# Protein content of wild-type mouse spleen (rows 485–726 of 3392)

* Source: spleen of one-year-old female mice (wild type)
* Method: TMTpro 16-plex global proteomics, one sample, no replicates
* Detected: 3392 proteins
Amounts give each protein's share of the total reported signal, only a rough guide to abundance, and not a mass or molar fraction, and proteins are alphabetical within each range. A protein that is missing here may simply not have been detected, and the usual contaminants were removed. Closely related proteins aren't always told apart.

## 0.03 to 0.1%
* Alanine--tRNA ligase, cytoplasmic (Aars1) [Q8BGQ7]
* Short-chain specific acyl-CoA dehydrogenase, mitochondrial (Acads) [Q07417]
* Acyl-coenzyme A thioesterase 2, mitochondrial (Acot2) [Q9QYR9]
* Alpha-centractin (Actr1a) [P61164]
* Proteasomal ubiquitin receptor ADRM1 (Adrm1) [Q9JKV1]
* Activator of 90 kDa heat shock protein ATPase homolog 1 (Ahsa1) [Q8BK64]
* Acidic leucine-rich nuclear phosphoprotein 32 family member E (Anp32e) [P97822]
* ADP-ribosylation factor 2 (Arf2) [Q8BSL7]
* Copper transport protein ATOX1 (Atox1) [O08997]
* Sarcoplasmic/endoplasmic reticulum calcium ATPase 3 (Atp2a3) [Q64518]
* Biliverdin reductase A (Blvra) [Q9CY64]
* Caspase-3 (Casp3) [P70677]
* Hsp90 co-chaperone Cdc37 (Cdc37) [Q61081]
* CUGBP Elav-like family member 2 (Celf2) [Q9Z0H4]
* Cytoskeleton-associated protein 5 (Ckap5) [A2AGT5]
* UMP-CMP kinase (Cmpk1) [Q9DBP5]
* Collagen alpha-1(XII) chain (Col12a1) [Q60847]
* Coronin-7 (Coro7) [Q9D2V7]
* Oxygen-dependent coproporphyrinogen-III oxidase, mitochondrial (Cpox) [P36552]
* Cysteine-rich protein 2 (Crip2) [Q9DCT8]
* Cathepsin S (Ctss) [O70370]
* Cytoplasmic FMR1-interacting protein 2 (Cyfip2) [Q5SQX6]
* Probable ATP-dependent RNA helicase DDX17 (Ddx17) [Q501J6]
* ATP-dependent RNA helicase DHX15 (Dhx15) [O35286]
* Dihydrolipoyllysine-residue succinyltransferase component of 2-oxoglutarate dehydrogenase complex, mitochondrial (Dlst) [Q9D2G2]
* Dynamin-2 (Dnm2) [P39054]
* Early endosome antigen 1 (Eea1) [Q8BL66]
* Eukaryotic translation initiation factor 2 subunit 1 (Eif2s1) [Q6ZWX6]
* Eukaryotic translation initiation factor 2 subunit 3, X-linked (Eif2s3x) [Q9Z0N1]
* Eukaryotic translation initiation factor 3 subunit G (Eif3g) [Q9Z1D1]
* ELAV-like protein 1 (Elavl1) [P70372]
* Protein 4.1 (Epb41) [P48193]
* Erlin-2 (Erlin2) [Q8BFZ9]
* S-formylglutathione hydrolase (Esd) [Q9R0P3]
* Eukaryotic peptide chain release factor subunit 1 (Etf1) [Q8BWY3]
* Fermitin family homolog 2 (Fermt2) [Q8CIB5]
* Glycine--tRNA ligase (Gars1) [Q9CZD3]
* Guanine deaminase (Gda) [Q9R111]
* Golgi apparatus protein 1 (Glg1) [Q61543]
* Glutaredoxin-3 (Glrx3) [Q9CQM9]
* H-2 class II histocompatibility antigen, A-B alpha chain (H2-Aa) [P14434]
* H-2 class II histocompatibility antigen, A beta chain (H2-Ab1) [P14483]
* Hepatoma-derived growth factor-related protein 2 (Hdgfl2) [Q3UMU9]
* KH domain-containing, RNA-binding, signal transduction-associated protein 1 (Khdrbs1) [Q60749]
* Leucine--tRNA ligase, cytoplasmic (Lars1) [Q8BMJ2]
* Legumain (Lgmn) [O89017]
* Mesencephalic astrocyte-derived neurotrophic factor (Manf) [Q9CXI5]
* Nicotinamide phosphoribosyltransferase (Nampt) [Q99KQ4]
* E3 ubiquitin-protein ligase NEDD4 (Nedd4) [P46935]
* Nucleoside diphosphate kinase B (Nme2) [Q01768]
* Non-POU domain-containing octamer-binding protein (Nono) [Q99K48]
* Puromycin-sensitive aminopeptidase (Npepps) [Q11011]
* Ornithine aminotransferase, mitochondrial (Oat) [P29758]
* Obg-like ATPase 1 (Ola1) [Q9CZ30]
* Poly(rC)-binding protein 2 (Pcbp2) [Q61990]
* Proliferating cell nuclear antigen (Pcna) [P17918]
* PDZ and LIM domain protein 1 (Pdlim1) [O70400]
* PDZ and LIM domain protein 7 (Pdlim7) [Q3TJD7]
* 5'-3' exonuclease PLD4 (Pld4) [Q8BG07]
* Pyridoxal phosphate homeostasis protein (Plpbp) [Q9Z2Y8]
* Peptidyl-prolyl cis-trans isomerase D (Ppid) [Q9CR16]
* Protein phosphatase 1 regulatory subunit 12A (Ppp1r12a) [Q9DBR7]
* cAMP-dependent protein kinase type I-alpha regulatory subunit (Prkar1a) [Q9DBC7]
* Protein kinase C beta type (Prkcb) [P68404]
* 26S proteasome non-ATPase regulatory subunit 12 (Psmd12) [Q9D8W5]
* 26S proteasome non-ATPase regulatory subunit 3 (Psmd3) [P14685]
* Serine/threonine-protein phosphatase 2A activator (Ptpa) [P58389]
* RNA-binding protein 3 (Rbm3) [O89086]
* RNA-binding motif protein, X chromosome (Rbmx) [Q9WV02]
* Rho-related GTP-binding protein RhoG (Rhog) [P84096]
* Small ribosomal subunit protein uS10 (Rps20) [P60867]
* Ribosomal protein S6 kinase alpha-3 (Rps6ka3) [P18654]
* RNA transcription, translation and transport factor protein (RTRAF) [Q9CQE8]
* Septin-2 (Septin2) [P42208]
* Septin-6 (Septin6) [Q9R1T4]
* Serine hydroxymethyltransferase, mitochondrial (Shmt2) [Q9CZN7]
* Sorting nexin-5 (Snx5) [Q9D8U8]
* Serine/arginine-rich splicing factor 7 (Srsf7) [Q8BL97]
* Serine/threonine-protein kinase 4 (Stk4) [Q9JI11]
* Stomatin (Stom) [P54116]
* Transferrin receptor protein 1 (Tfrc) [Q62351]
* Tubulointerstitial nephritis antigen-like (Tinagl1) [Q99JR5]
* Transmembrane emp24 domain-containing protein 10 (Tmed10) [Q9D1D4]
* Heat shock protein 75 kDa, mitochondrial (Trap1) [Q9CQN1]
* Tubulin beta-1 chain (Tubb1) [A2AQ07]
* SUMO-activating enzyme subunit 2 (Uba2) [Q9Z1F9]
* Ubiquitin-associated protein 2-like (Ubap2l) [Q80X50]
* Ubiquitin-conjugating enzyme E2 L3 (Ube2l3) [P68037]
* Ubiquitin-conjugating enzyme E2 N (Ube2n) [P61089]

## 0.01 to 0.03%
* Costars family protein ABRACL (Abracl) [Q4KML4]
* Acyl-coenzyme A thioesterase 9, mitochondrial (Acot9) [Q9R0X4]
* Alpha-adducin (Add1) [Q9QYC0]
* Adenylosuccinate lyase (Adsl) [P54822]
* Adenylosuccinate synthetase isozyme 2 (Adss2) [P46664]
* Allograft inflammatory factor 1 (Aif1) [O70200]
* GTP:AMP phosphotransferase AK3, mitochondrial (Ak3) [Q9WTP7]
* Aldo-keto reductase family 1 member B7 (Akr1b7) [P21300]
* Acidic leucine-rich nuclear phosphoprotein 32 family member B (Anp32b) [Q9EST5]
* AP-3 complex subunit delta-1 (Ap3d1) [O54774]
* Apoptosis inhibitor 5 (Api5) [O35841]
* Rho GTPase-activating protein 1 (Arhgap1) [Q5FWK3]
* Aspartyl/asparaginyl beta-hydroxylase (Asph) [Q8BSY0]
* ATPase family AAA domain-containing protein 3A (Atad3a) [Q925I1]
* Atlastin-3 (Atl3) [Q91YH5]
* Bleomycin hydrolase (Blmh) [Q8R016]
* Calpain small subunit 1 (Capns1) [O88456]
* Caprin-1 (Caprin1) [Q60865]
* Cytoskeleton-associated protein 4 (Ckap4) [Q8BMK4]
* CCHC-type zinc finger nucleic acid binding protein (Cnbp) [P53996]
* Collagen alpha-1(XIV) chain (Col14a1) [Q80X19]
* COP9 signalosome complex subunit 4 (Cops4) [O88544]
* Cysteine-rich protein 1 (Crip1) [P63254]
* Catenin alpha-1 (Ctnna1) [P26231]
* NADH-cytochrome b5 reductase 3 (Cyb5r3) [Q9DCN2]
* Decorin (Dcn) [P28654]
* Protein DEK (Dek) [Q7TNV0]
* DnaJ homolog subfamily A member 2 (Dnaja2) [Q9QYJ0]
* Dihydropyrimidinase-related protein 3 (Dpysl3) [Q62188]
* Cytoplasmic dynein 1 light intermediate chain 1 (Dync1li1) [Q8R1Q8]
* Eukaryotic translation initiation factor 1A, X-chromosomal (Eif1ax) [Q8BMJ3]
* Eukaryotic translation initiation factor 3 subunit E (Eif3e) [P60229]
* Eukaryotic translation initiation factor 3 subunit I (Eif3i) [Q9QZD9]
* Eukaryotic translation initiation factor 5 (Eif5) [P59325]
* Elongin-B (Elob) [P62869]
* Endoplasmic reticulum resident protein 44 (Erp44) [Q9D1Q6]
* Guanylate-binding protein 2 (Gbp2) [Q9Z0E6]
* Glutamate--cysteine ligase catalytic subunit (Gclc) [P97494]
* Glutamate--cysteine ligase regulatory subunit (Gclm) [O09172]
* Beta-galactosidase (Glb1) [P23780]
* GMP synthase [glutamine-hydrolyzing] (Gmps) [Q3THK7]
* Guanine nucleotide-binding protein G(s) subunit alpha isoforms XLas (Gnas) [Q6R0H7]
* Growth factor receptor-bound protein 2 (Grb2) [Q60631]
* GrpE protein homolog 1, mitochondrial (Grpel1) [Q99LP6]
* Histone H1.4 (H1-4) [P43274]
* Histidine--tRNA ligase, cytoplasmic (Hars1) [Q61035]
* Heme-binding protein 1 (Hebp1) [Q9R257]
* 3-hydroxyisobutyryl-CoA hydrolase, mitochondrial (Hibch) [Q8QZS1]
* Porphobilinogen deaminase (Hmbs) [P22907]
* Intercellular adhesion molecule 1 (Icam1) [P13597]
* Immunoglobulin-binding protein 1 (Igbp1) [Q61249]
* Pro-interleukin-16 (Il16) [O54824]
* Integrin alpha-IIb (Itga2b) [Q9QUM0]
* Integrin beta-3 (Itgb3) [O54890]
* Far upstream element-binding protein 2 (Khsrp) [Q3U0V1]
* Lysosome-associated membrane glycoprotein 1 (Lamp1) [P11438]
* Delta(14)-sterol reductase LBR (Lbr) [Q3U9G9]
* LIM domain-containing protein 2 (Limd2) [Q8BGB5]
* Protein ERGIC-53 (Lman1) [Q9D0F3]
* Lon protease homolog, mitochondrial (Lonp1) [Q8CGK3]
* Tyrosine-protein kinase Lyn (Lyn) [P25911]
* Muscleblind-like protein 1 (Mbnl1) [Q9JKP5]
* Microfibril-associated glycoprotein 4 (Mfap4) [Q9D1H9]
* Alpha-N-acetylgalactosaminidase (Naga) [Q9QWR8]
* N-acetylneuraminate-9-phosphate synthase (Nans) [Q99J77]
* Nucleosome assembly protein 1-like 4 (Nap1l4) [Q78ZA7]
* Protein Niban 1 (Niban1) [Q3UW53]
* Nidogen-2 (Nid2) [O88322]
* NPC intracellular cholesterol transporter 2 (Npc2) [Q9Z0J0]
* N-acetylneuraminate lyase (Npl) [Q9DCJ9]
* Cytosolic 5'-nucleotidase 3A (Nt5c3a) [Q9D020]
* Nuclear migration protein nudC (Nudc) [O35685]
* Platelet-activating factor acetylhydrolase IB subunit beta (Pafah1b1) [P63005]
* Protein PALS2 (Pals2) [Q9JLB0]
* Alpha-parvin (Parva) [Q9EPC1]
* PDZ and LIM domain protein 5 (Pdlim5) [Q8CI51]
* ATP-dependent 6-phosphofructokinase, liver type (Pfkl) [P12382]
* D-3-phosphoglycerate dehydrogenase (Phgdh) [Q61753]
* Pyruvate kinase PKLR (Pklr) [P53657]
* Pleckstrin (Plek) [Q9JHK5]
* Perilipin-3 (Plin3) [Q9DBG5]
* Pinin (Pnn) [O35691]
* Inorganic pyrophosphatase (Ppa1) [Q9D819]
* Serine/threonine-protein phosphatase PP1-alpha catalytic subunit (Ppp1ca) [P62137]
* Protein phosphatase 1 regulatory subunit 7 (Ppp1r7) [Q3UM45]
* Serine/threonine-protein phosphatase 5 (Ppp5c) [Q60676]
* Thioredoxin-dependent peroxide reductase, mitochondrial (Prdx3) [P20108]
* cAMP-dependent protein kinase catalytic subunit alpha (Prkaca) [P05132]
* Glucosidase 2 subunit beta (Prkcsh) [O08795]
* Ribose-phosphate pyrophosphokinase 2 (Prps2) [Q9CS42]
* PC4 and SFRS1-interacting protein (Psip1) [Q99JF8]
* Proteasome subunit beta type-1 (Psmb1) [O09061]
* Proteasome subunit beta type-3 (Psmb3) [Q9R1P1]
* Proteasome subunit beta type-4 (Psmb4) [P99026]
* 26S proteasome regulatory subunit 10B (Psmc6) [P62334]
* Proteasome activator complex subunit 2 (Psme2) [P97372]
* Paraspeckle component 1 (Pspc1) [Q8R326]
* Prostaglandin E synthase 3 (Ptges3) [Q9R0Q7]
* Parathymosin (Ptms) [Q9D0J8]
* Transcriptional activator protein Pur-alpha (Pura) [P42669]
* Ras-related protein Rab-14 (Rab14) [Q91V41]
* Ras-related protein Rab-1B (Rab1b) [Q9D1G1]
* Ras-related protein Rab-5A (Rab5a) [Q9CQD1]
* CapZ-interacting protein (Rcsd1) [Q3UZA1]
* Protein XRP2 (Rp2) [Q9EPK2]
* Large ribosomal subunit protein uL1 (Rpl10a) [P53026]
* Large ribosomal subunit protein eL18 (Rpl18) [P35980]
* Large ribosomal subunit protein uL23 (Rpl23a) [P62751]
* Large ribosomal subunit protein eL27 (Rpl27) [P61358]
* Large ribosomal subunit protein eL30 (Rpl30) [P62889]
* Small ribosomal subunit protein uS8 (Rps15a) [P62245]
* Small ribosomal subunit protein eS21 (Rps21) [Q9CQR2]
* Small ribosomal subunit protein uS12 (Rps23) [P62267]
* Small ribosomal subunit protein eS25 (Rps25) [P62852]
* Small ribosomal subunit protein uS7 (Rps5) [P97461]
* Small ribosomal subunit protein eS8 (Rps8) [P62242]
* Reticulon-4 (Rtn4) [Q99P72]
* Protein S100-A4 (S100a4) [P07091]
* Phosphatidylinositol-3-phosphatase SAC1 (Sacm1l) [Q9EP69]
* Scaffold attachment factor B2 (Safb2) [Q80YR5]
* Small COPII coat GTPase SAR1B (Sar1b) [Q9CQC9]
* Stromal cell-derived factor 2-like protein 1 (Sdf2l1) [Q9ESP1]
* Protein transport protein Sec23A (Sec23a) [Q01405]
* Splicing factor 3A subunit 1 (Sf3a1) [Q8K4Z5]
* Endophilin-B1 (Sh3glb1) [Q9JK48]
* SH3 domain-containing kinase-binding protein 1 (Sh3kbp1) [Q8R550]
* S-phase kinase-associated protein 1 (Skp1) [Q9WTX5]
* Amino acid transporter heavy chain SLC3A2 (Slc3a2) [P10852]
* Structural maintenance of chromosomes protein 3 (Smc3) [Q9CW03]
* Small nuclear ribonucleoprotein-associated protein B (Snrpb) [P27048]
* NHP2-like protein 1 (Snu13) [Q9D0T1]
* Sorting nexin-3 (Snx3) [O70492]
* Sorbin and SH3 domain-containing protein 1 (Sorbs1) [Q62417]
* Signal peptidase complex subunit 2 (Spcs2) [Q9CYN2]
* Signal peptidase complex subunit 3 (Spcs3) [Q6ZWQ7]
* Serrate RNA effector molecule homolog (Srrt) [Q99MR6]
* Translocon-associated protein subunit gamma (Ssr3) [Q9DCF9]
* Serine-threonine kinase receptor-associated protein (Strap) [Q9Z1Z2]
* Transforming growth factor-beta-induced protein ig-h3 (Tgfbi) [P82198]
* Thimet oligopeptidase (Thop1) [Q8C1A5]
* Talin-2 (Tln2) [Q71LX4]
* Lamina-associated polypeptide 2, isoforms alpha/zeta (Tmpo) [Q61033]
* DNA topoisomerase 2-beta (Top2b) [Q64511]
* Tumor protein D52 (Tpd52) [Q62393]
* Tumor protein D54 (Tpd52l2) [Q9CYZ2]
* Ubiquitin-conjugating enzyme E2 variant 1 (Ube2v1) [Q9CZY3]
* E3 ubiquitin-protein ligase UBR4 (Ubr4) [A2AN08]
* General vesicular transport factor p115 (Uso1) [Q9Z1Z0]
* Ubiquitin carboxyl-terminal hydrolase 14 (Usp14) [Q9JMA1]
* Vasodilator-stimulated phosphoprotein (Vasp) [P70460]
* von Willebrand factor A domain-containing protein 8 (Vwa8) [Q8CC88]
* von Willebrand factor (Vwf) [Q8CIZ8]
* Xaa-Pro aminopeptidase 1 (Xpnpep1) [Q6P1B1]